**Saccharomyces cerevisiae SRP21 Signal recognition particle subunit SRP21**

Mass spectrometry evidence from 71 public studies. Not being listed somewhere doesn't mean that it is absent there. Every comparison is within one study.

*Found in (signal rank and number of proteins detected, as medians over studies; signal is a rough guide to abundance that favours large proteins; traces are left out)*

- cultured cells	rank 1300 of 3300 (63 studies, middle half 900 to 1600)
- colonies	rank 1500 of 2500 (1 study)
- meiotic cells	rank 1800 of 2600 (1 study)

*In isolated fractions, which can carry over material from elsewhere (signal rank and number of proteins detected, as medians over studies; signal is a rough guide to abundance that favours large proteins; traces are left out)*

- cultured cells, cytosol	rank 200 of 2600 (1 study)
- cultured cells, 6,000 g pellet	rank 380 of 4000 (1 study)
- cultured cells, 12,000 g pellet	rank 380 of 3600 (1 study)
- cultured cells, 1,000 g pellet	rank 410 of 3900 (1 study)
- cultured cells, 24,000 g pellet	rank 400 of 3400 (1 study)
- cultured cells, 3,000 g pellet	rank 430 of 3900 (1 study)
- cultured cells, 78,000 g pellet	rank 560 of 2800 (1 study)
- cultured cells, mitochondria	rank 850 of 3000 (1 study)

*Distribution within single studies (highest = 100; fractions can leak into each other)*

- fractions of cultured cells: 100 kDa filter retentate 100, 50 kDa filter retentate 11, 30 kDa filter retentate 8
- fractions of cultured cells: cytosol 100, 3,000 g pellet 42, 1,000 g pellet 42, 6,000 g pellet 40, down to 78,000 g pellet 16

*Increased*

- spe1 deletion vs wild type, both under 6 h nitrogen starvation — Saccharomyces cerevisiae BY4741 yeast cells — 2.3x (n=4)
- atg13 deletion vs wild type, both under nitrogen starvation — Saccharomyces cerevisiae W303-derived yeast cells — 1.5x (n=3)
- 37 °C vs 23 °C in wild type — mitochondria isolated from Saccharomyces cerevisiae YPH499 cells — 1.8x (n=4)

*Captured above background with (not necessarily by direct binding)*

- Prp43-TAP pull-down vs untagged control pull-down — TAP pull-downs from Saccharomyces cerevisiae BY4741 cells grown in YPD — quantified only in Prp43-TAP (n=4)
- FLAG-tagged Jlp2 pull-down vs HA-tagged Jlp2 control — anti-FLAG pull-downs from Saccharomyces cerevisiae cells — 19x (n=4)

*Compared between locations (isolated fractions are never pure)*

- Elo3-isolated ER membranes vs whole cell lysate — Saccharomyces cerevisiae cells expressing Elo3 bait grown in SCD complete medium — 2.8x lower (n=3)
- Rtn1-isolated ER membranes vs whole cell lysate — Saccharomyces cerevisiae cells expressing Rtn1 bait grown in SCD complete medium — 2.7x lower (n=3)

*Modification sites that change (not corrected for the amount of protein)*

- S154 phosphorylation (P32342): nitrogen starvation vs exponential growth, wild type — Saccharomyces cerevisiae wild-type cells grown in synthetic dextrose complete medium — 1.7x higher (n=6)